== ZFY Zinc finger Y-chromosomal protein in Homo sapiens ==

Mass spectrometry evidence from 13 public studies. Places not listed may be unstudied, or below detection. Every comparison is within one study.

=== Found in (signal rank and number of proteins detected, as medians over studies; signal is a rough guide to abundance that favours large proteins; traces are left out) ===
• D283 Med cells	rank 3600 of 9600 (1 study)
• A549 cells	rank 4400 of 7900 (3 studies, 4200 to 5100)
• iPSC-derived cardiomyocytes	rank 5900 of 11000 (1 study)
• hESC-derived organoids	rank 4800 of 7200 (1 study)

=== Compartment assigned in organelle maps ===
• nucleus	iNeurons

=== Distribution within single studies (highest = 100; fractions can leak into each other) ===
• COG-LL-402h cells 100, 697 cells 89, SUP-B15 cells 87, MOLT-3 cells 79, down to BE-13 cells 11

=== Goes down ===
• primary B cells isolated from human peripheral blood and cultured | EBV infection (4 days) vs uninfected | 2x (n=3)
• primary B cells isolated from human peripheral blood and cultured | EBV infection (7 days) vs uninfected | 2.4x (n=3)
• primary B cells isolated from human peripheral blood and cultured | EBV infection (14 days) vs uninfected | 3.6x (n=3)
• primary B cells isolated from human peripheral blood and cultured | EBV infection (28 days) vs uninfected | 5.3x (n=3)
• human SW1222 colorectal cancer cells | acidic pH 6.4 vs pH 7.4, both in hypoxia | 1.8x (n=3)

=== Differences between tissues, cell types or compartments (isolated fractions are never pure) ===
• Homo sapiens CD4+ T cells | nucleus vs cytosol, resting cells | 7.2x higher (n=3)

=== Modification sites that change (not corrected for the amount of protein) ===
• S270 phosphorylation (P08048): human OVCAR5 ovarian cancer cells | cisplatin for 24 h vs untreated, V5-CT45 cells | 2.5x lower (n=4)
• S539 phosphorylation (P08048): human BL-2 Burkitt lymphoma cells | 30 min anti-IgM stimulation vs unstimulated, both with DMSO solvent | 4.9x lower (n=2)